Title: Positive-mode untargeted metabolites in urine of healthy adults

Urine was collected from healthy adult volunteers who served as controls in a study of gallstone patients grouped by traditional Chinese medicine syndrome. Metabolites were profiled by reversed-phase liquid chromatography with high-resolution Orbitrap mass spectrometry in positive ion mode, which favours basic and zwitterionic compounds such as carnitines, amines and betaines. Urine reflects what the kidneys clear from blood, so diet, gut microbes, medicines and tobacco all leave traces in it.

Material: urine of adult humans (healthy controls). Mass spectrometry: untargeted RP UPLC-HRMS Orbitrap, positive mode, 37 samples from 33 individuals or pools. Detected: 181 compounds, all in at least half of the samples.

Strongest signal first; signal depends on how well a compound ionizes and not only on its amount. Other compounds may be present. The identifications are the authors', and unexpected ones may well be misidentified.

CAR 10:3
4-Guanidinobutanoic acid
Acetylcarnitine
CAR 4:0
CAR 8:1
CAR 9:0
N-(3-Acetamidopropyl)pyrrolidin-2-one
CAR 10:1
Trimethylamine N-oxide
Isoleucine or Leucine
Proline betaine
Trigonelline
CAR 10:2
CAR 5:0
CAR 5:0;DC
Pro-Hyp
1-Methylinosine
Creatine
N6,N6,N6-Trimethyllysine
CAR 5:0;O
Urea
CAR 5:1
1-Methylhistidine
gamma-Glutamylvaline
5-Aminovaleric acid betaine
CAR 8:0
1-Methyladenosine
CAR 6:0;O2
CAR 3:0
Porphobilinogen
N-alpha-Acetylarginine
CAR 6:0;DC
N1-Acetylspermidine
2-Pyrrolidinone
Indoleacetylglutamine
Uridine or Pseudouridine
4-Hydroxyhippuric acid
Carnitine
Theophylline
1-Methylnicotinamide
N6-Acetyllysine
CAR 7:0;DC
Methylimidazoleacetic acid
N-Acetyl-1-methylhistidine
gamma-Glutamylisoleucine
Adenosine
Choline
Succinyladenosine
CAR 10:0
Tryptophan betaine
Asp-Ile
Homoarginine
Aspartyl-Leucine
3-Aminobutanoic acid
Methionine
5-Hydroxyindoleacetaldehyde
CAR 4:0;DC
Tyramine
Dihydrobiopterin
CAR 6:0;O
CAR 6:1
N2-Methylguanine
Indoleacetic acid
gamma-Glutamylthreonine
Kynurenine
Pro-Pro
CAR 5:0;O2
Theobromine
Glycyl-proline
Dimethyllysine
Asp-Pro
N-Acetylputrescine
Asp-Phe
CAR 6:0
CAR 4:1
Leu-Pro
Phenylacetylglutamic acid
Aspartylphenylalanine
3-Hydroxy-N6,N6,N6-trimethyllysine
Caffeine
Tryptamine
gamma-Glutamylleucine
Ile-Pro
N-Acetylhistamine
Citrulline
Lysine
Cinnamoylglycine
CAR 11:0
N-Acetylproline
CAR 4:0;O
Salicyluric acid
2-Oxoarginine
2,6-Dihydroxyquinoline
Nicotinamide
CAR 12:1
Pipecolic acid
Riboflavin
N-Acetylisoleucine
3-Methoxytyrosine
Succinylphenylalanine
2-Aminonicotinic acid
Dopamine
N-Lactoylvaline
1-Methylhydantoin
7-Methyladenine
3-Hydroxyanthranilic acid
CAR 3:0;DC
Pyridoxolactone
Nicotine
Phe-Gly
3-Hydroxykynurenine
Serotonin
Biopterin
Asparagine
2-Oxindole-3-acetic acid
4-Trimethylammoniobutanoic acid
Trp-Pro
Cotinine
CAR 14:2
N-Formylkynurenine
Prolinamide
N6-Methyllysine
Pterin
Deoxycytidine
Val-Leu
3-Methoxytyramine
5-Methylcytosine
Phenylacetylglycine
gamma-Glutamyltyrosine
Carnosine
N6-Methyladenosine
Hydroxyprolyl-leucine
1-Methylhistamine
N-Acetylcadaverine
Succinyltryptophan
CAR 12:0
Spermidine
1-Methyladenine
2-Aminooctanoic acid
Cortisone
CAR 13:0
Tetrahydrobiopterin
Leucine or Isoleucine
N-Acetylmethionine
CAR 14:1
Spermine
Phenyllactic acid
Leucyl-Leucine
Cortisol
Leu-Phe
Deoxyadenosine
Ala-Ala
Pantothenol
CAR 14:0
1-Methoxyindole-3-carboxylic acid; found in 34 of 37
Gly-Leu
Ser-Leu
Genistein; found in 35 of 37
Phytosphingosine
Indole-3-acetylglutamic acid
Glycyl-Phenylalanine
Sphingosine
Coproporphyrin III
Biotin
Isoleucyl-Phenylalanine
Glu-Trp
Coproporphyrin I
Thiamine; found in 33 of 37
CAR 16:2
Hesperetin; found in 36 of 37
Ile-Trp
Stearoylethanolamide
Phe-Ile
Phenylalanyl-glutamic acid
Ile-Leu
5'-Deoxyadenosine
Trp-Ile
Tryptophyl-Leucine
Prolyl-tryptophan
Indole-3-propionic acid
Pregnanediol; found in 24 of 37

Acylcarnitines of many chain lengths, from acetylcarnitine to decatrienoylcarnitine, lead the list, as expected for urine analysed in positive mode. Diet-linked compounds are prominent: proline betaine from citrus, trigonelline from coffee, and trimethylamine N-oxide, which is associated with fish and gut microbial metabolism. Electrospray response varies greatly between compounds, so intensities rank how each compound is detected rather than how much of it is present. The 37 samples came from 33 individuals, so some are repeat samples from the same people.